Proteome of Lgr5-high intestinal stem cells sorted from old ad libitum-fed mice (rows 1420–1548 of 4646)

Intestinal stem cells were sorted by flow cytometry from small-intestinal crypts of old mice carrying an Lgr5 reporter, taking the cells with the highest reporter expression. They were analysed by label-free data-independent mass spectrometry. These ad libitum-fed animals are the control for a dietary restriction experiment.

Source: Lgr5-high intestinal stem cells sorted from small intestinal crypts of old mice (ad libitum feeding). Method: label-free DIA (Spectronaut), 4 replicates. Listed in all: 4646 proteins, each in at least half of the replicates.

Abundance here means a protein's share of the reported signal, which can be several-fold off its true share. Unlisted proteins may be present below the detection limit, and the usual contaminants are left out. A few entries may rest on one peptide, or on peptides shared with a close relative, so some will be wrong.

| Rank | Gene | Description | Amount (ppm) | Found in |
| --- | --- | --- | --- | --- |
| 1420 | Edf1 | Endothelial differentiation-related factor 1 | 100 | 4/4 |
| 1421 | Clptm1 | Putative lipid scramblase CLPTM1 | 100 | 4/4 |
| 1422 | Slc30a7 | Zinc transporter 7 | 100 | 4/4 |
| 1423 | Efhd2 | EF-hand domain-containing protein D2 | 100 | 4/4 |
| 1424 | Myg1 | MYG1 exonuclease | 100 | 4/4 |
| 1425 | Sec11a | Signal peptidase complex catalytic subunit SEC11A | 100 | 4/4 |
| 1426 | Son | Protein SON | 100 | 4/4 |
| 1427 | Ndufb11 | NADH dehydrogenase [ubiquinone] 1 beta subcomplex subunit 11, mitochondrial | 100 | 4/4 |
| 1428 | Rala | Ras-related protein Ral-A | 100 | 4/4 |
| 1429 | Rbp2 | Retinol-binding protein 2 | 100 | 4/4 |
| 1430 | Slc25a13 | Electrogenic aspartate/glutamate antiporter SLC25A13, mitochondrial | 99 | 4/4 |
| 1431 | Pus1 | Pseudouridylate synthase 1 homolog | 99 | 4/4 |
| 1432 | Ap1g1 | AP-1 complex subunit gamma-1 | 99 | 4/4 |
| 1433 | Apeh | Acylamino-acid-releasing enzyme | 99 | 4/4 |
| 1434 | Mtrex | Exosome RNA helicase MTR4 | 99 | 4/4 |
| 1435 | Acsm5 | Acyl-coenzyme A synthetase ACSM5, mitochondrial | 98 | 4/4 |
| 1436 | Hacd3 | Very-long-chain (3R)-3-hydroxyacyl-CoA dehydratase 3 | 98 | 4/4 |
| 1437 | Mrps5 | Small ribosomal subunit protein uS5m | 98 | 4/4 |
| 1438 | Vcl | Vinculin | 98 | 4/4 |
| 1439 | Uchl5 | Ubiquitin carboxyl-terminal hydrolase isozyme L5 | 98 | 4/4 |
| 1440 | Sec13 | Protein SEC13 homolog | 98 | 4/4 |
| 1441 | Cops2 | COP9 signalosome complex subunit 2 | 98 | 4/4 |
| 1442 | Sgta | Small glutamine-rich tetratricopeptide repeat-containing protein alpha | 98 | 4/4 |
| 1443 | Mrpl45 | Large ribosomal subunit protein mL45 | 98 | 4/4 |
| 1444 | Metap1 | Methionine aminopeptidase 1 | 98 | 4/4 |
| 1445 | Rad21 | Double-strand-break repair protein rad21 homolog | 98 | 4/4 |
| 1446 | Cltb | Clathrin light chain B | 98 | 4/4 |
| 1447 | Jchain | Immunoglobulin J chain | 98 | 4/4 |
| 1448 | Tmem11 | Transmembrane protein 11, mitochondrial | 98 | 4/4 |
| 1449 | Pdcd5 | Programmed cell death protein 5 | 98 | 4/4 |
| 1450 | Dpm1 | Dolichol-phosphate mannosyltransferase subunit 1 | 97 | 4/4 |
| 1451 | Psip1 | PC4 and SFRS1-interacting protein | 97 | 4/4 |
| 1452 | Tpr | Nucleoprotein TPR | 97 | 4/4 |
| 1453 | Acadl | Long-chain specific acyl-CoA dehydrogenase, mitochondrial | 97 | 4/4 |
| 1454 | Slc25a4 | ADP/ATP translocase 1 | 97 | 4/4 |
| 1455 | Atp6v1a | V-type proton ATPase catalytic subunit A | 97 | 4/4 |
| 1456 | Tars2 | Threonine--tRNA ligase, mitochondrial | 97 | 4/4 |
| 1457 | Cbx5 | Chromobox protein homolog 5 | 97 | 4/4 |
| 1458 | Srp14 | Signal recognition particle 14 kDa protein | 97 | 4/4 |
| 1459 | Rab3d | Ras-related protein Rab-3D | 97 | 4/4 |
| 1460 | Uhrf1 | E3 ubiquitin-protein ligase UHRF1 | 97 | 4/4 |
| 1461 | Tnpo3 | Transportin-3 | 96 | 4/4 |
| 1462 | Mrpl37 | Large ribosomal subunit protein mL37 | 96 | 4/4 |
| 1463 | Pycr2 | Pyrroline-5-carboxylate reductase 2 | 96 | 4/4 |
| 1464 | Rgs18 | Regulator of G-protein signaling 18 | 96 | 4/4 |
| 1465 | Csrp2 | Cysteine and glycine-rich protein 2 | 96 | 4/4 |
| 1466 | Atad1 | Outer mitochondrial transmembrane helix translocase | 96 | 4/4 |
| 1467 | Reep6 | Receptor expression-enhancing protein 6 | 96 | 4/4 |
| 1468 | Atp8b1 | Phospholipid-transporting ATPase IC | 96 | 4/4 |
| 1469 | Snx3 | Sorting nexin-3 | 96 | 4/4 |
| 1470 | Sf1 | Splicing factor 1 | 96 | 4/4 |
| 1471 | Smarca4 | SWI/SNF-related matrix-associated actin-dependent regulator of chromatin subfamily A member 4 | 96 | 4/4 |
| 1472 | Scamp4 | Secretory carrier-associated membrane protein 4 | 96 | 4/4 |
| 1473 | Gps1 | COP9 signalosome complex subunit 1 | 96 | 4/4 |
| 1474 | Odr4 | Protein odr-4 homolog | 96 | 4/4 |
| 1475 | Ptpn6 | Tyrosine-protein phosphatase non-receptor type 6 | 96 | 4/4 |
| 1476 | Tubb2b | Tubulin beta-2B chain | 95 | 4/4 |
| 1477 | Gtf2f1 | General transcription factor IIF subunit 1 | 95 | 4/4 |
| 1478 | Apmap | Adipocyte plasma membrane-associated protein | 95 | 4/4 |
| 1479 | M6pr | Cation-dependent mannose-6-phosphate receptor | 95 | 4/4 |
| 1480 | Lrrc47 | Leucine-rich repeat-containing protein 47 | 95 | 4/4 |
| 1481 | Hba | Hemoglobin subunit alpha | 95 | 4/4 |
| 1482 | Cox17 | Cytochrome c oxidase copper chaperone | 95 | 4/4 |
| 1483 | Smu1 | WD40 repeat-containing protein SMU1 | 95 | 4/4 |
| 1484 | Fabp6 | Gastrotropin | 95 | 4/4 |
| 1485 | Psmb5 | Proteasome subunit beta type-5 | 95 | 4/4 |
| 1486 | Usp10 | Ubiquitin carboxyl-terminal hydrolase 10 | 95 | 4/4 |
| 1487 | Umps | Uridine 5'-monophosphate synthase | 95 | 4/4 |
| 1488 | Usp7 | Ubiquitin carboxyl-terminal hydrolase 7 | 94 | 4/4 |
| 1489 | Rbm12b2 | RNA-binding protein 12B-B | 94 | 4/4 |
| 1490 | Plekhg3 | Pleckstrin homology domain-containing family G member 3 | 94 | 4/4 |
| 1491 | Lrba | Lipopolysaccharide-responsive and beige-like anchor protein | 94 | 4/4 |
| 1492 | Tpp2 | Tripeptidyl-peptidase 2 | 94 | 4/4 |
| 1493 | Nat10 | RNA cytidine acetyltransferase | 94 | 4/4 |
| 1494 | Ndufs8 | NADH dehydrogenase [ubiquinone] iron-sulfur protein 8, mitochondrial | 94 | 4/4 |
| 1495 | Smarcc1 | SWI/SNF complex subunit SMARCC1 | 94 | 4/4 |
| 1496 | Ubqln1 | Ubiquilin-1 | 94 | 4/4 |
| 1497 | Ddx3y | ATP-dependent RNA helicase DDX3Y | 94 | 4/4 |
| 1498 | Top2b | DNA topoisomerase 2-beta | 94 | 4/4 |
| 1499 | Rfc5 | Replication factor C subunit 5 | 93 | 4/4 |
| 1500 | Septin9 | Septin-9 | 93 | 4/4 |
| 1501 | Fam3d | Protein FAM3D | 93 | 4/4 |
| 1502 | Usp39 | Ubiquitin carboxyl-terminal hydrolase 39 | 93 | 4/4 |
| 1503 | Rassf6 | Ras association domain-containing protein 6 | 93 | 3/4 |
| 1504 | Coq8a | Atypical kinase COQ8A, mitochondrial | 93 | 4/4 |
| 1505 | Rbm47 | RNA-binding protein 47 | 93 | 4/4 |
| 1506 | Acp1 | Low molecular weight phosphotyrosine protein phosphatase | 93 | 4/4 |
| 1507 | Bax | Apoptosis regulator BAX | 93 | 4/4 |
| 1508 | Rpa2 | Replication protein A 32 kDa subunit | 92 | 4/4 |
| 1509 | Mkx | Homeobox protein Mohawk | 92 | 4/4 |
| 1510 | Myorg | Myogenesis-regulating glycosidase | 92 | 4/4 |
| 1511 | Npc2 | NPC intracellular cholesterol transporter 2 | 92 | 4/4 |
| 1512 | Exosc4 | Exosome complex component RRP41 | 92 | 4/4 |
| 1513 | Nfyb | Nuclear transcription factor Y subunit beta | 92 | 4/4 |
| 1514 | Oxsr1 | Serine/threonine-protein kinase OSR1 | 92 | 4/4 |
| 1515 | Cd2ap | CD2-associated protein | 92 | 4/4 |
| 1516 | Ube2l3 | Ubiquitin-conjugating enzyme E2 L3 | 92 | 4/4 |
| 1517 | Mrpl23 | Large ribosomal subunit protein uL23m | 92 | 4/4 |
| 1518 | Ephx2 | Bifunctional epoxide hydrolase 2 | 92 | 4/4 |
| 1519 | Clip2 | CAP-Gly domain-containing linker protein 2 | 91 | 4/4 |
| 1520 | Smc3 | Structural maintenance of chromosomes protein 3 | 91 | 4/4 |
| 1521 | Gnb3 | Guanine nucleotide-binding protein G(I)/G(S)/G(T) subunit beta-3 | 91 | 4/4 |
| 1522 | Yars2 | Tyrosine--tRNA ligase, mitochondrial | 91 | 4/4 |
| 1523 | Hnrnpul1 | Heterogeneous nuclear ribonucleoprotein U-like protein 1 | 91 | 4/4 |
| 1524 | Dhx29 | ATP-dependent RNA helicase DHX29 | 91 | 4/4 |
| 1525 | Clybl | Citramalyl-CoA lyase, mitochondrial | 91 | 4/4 |
| 1526 | Nup155 | Nuclear pore complex protein Nup155 | 91 | 4/4 |
| 1527 | Naa50 | N-alpha-acetyltransferase 50 | 91 | 4/4 |
| 1528 | Ppp2r2a | Serine/threonine-protein phosphatase 2A 55 kDa regulatory subunit B alpha isoform | 91 | 4/4 |
| 1529 | Rbmxl1 | RNA binding motif protein, X-linked-like-1 | 90 | 4/4 |
| 1530 | Chgb | Secretogranin-1 | 90 | 4/4 |
| 1531 | Snrnp40 | U5 small nuclear ribonucleoprotein 40 kDa protein | 90 | 4/4 |
| 1532 | Stat1 | Signal transducer and activator of transcription 1 | 90 | 4/4 |
| 1533 | Plbd1 | Phospholipase B-like 1 | 90 | 4/4 |
| 1534 | Galk2 | N-acetylgalactosamine kinase | 90 | 4/4 |
| 1535 | Poldip2 | Polymerase delta-interacting protein 2 | 90 | 4/4 |
| 1536 | Sult1b1 | Sulfotransferase 1B1 | 90 | 4/4 |
| 1537 | Mrpl9 | Large ribosomal subunit protein bL9m | 90 | 4/4 |
| 1538 | Znf706 | Zinc finger protein 706 | 90 | 4/4 |
| 1539 | Ptbp3 | Polypyrimidine tract-binding protein 3 | 90 | 4/4 |
| 1540 | Supt6h | Transcription elongation factor SPT6 | 90 | 4/4 |
| 1541 | Nedd4 | E3 ubiquitin-protein ligase NEDD4 | 90 | 4/4 |
| 1542 | Plpbp | Pyridoxal phosphate homeostasis protein | 90 | 4/4 |
| 1543 | Gne | Bifunctional UDP-N-acetylglucosamine 2-epimerase/N-acetylmannosamine kinase | 90 | 4/4 |
| 1544 | Pde12 | 2',5'-phosphodiesterase 12 | 89 | 4/4 |
| 1545 | Poldip3 | Polymerase delta-interacting protein 3 | 89 | 4/4 |
| 1546 | Mrps23 | Small ribosomal subunit protein mS23 | 89 | 4/4 |
| 1547 | Ufc1 | Ubiquitin-fold modifier-conjugating enzyme 1 | 89 | 4/4 |
| 1548 | Ugt1a1 | UDP-glucuronosyltransferase 1A1 | 89 | 4/4 |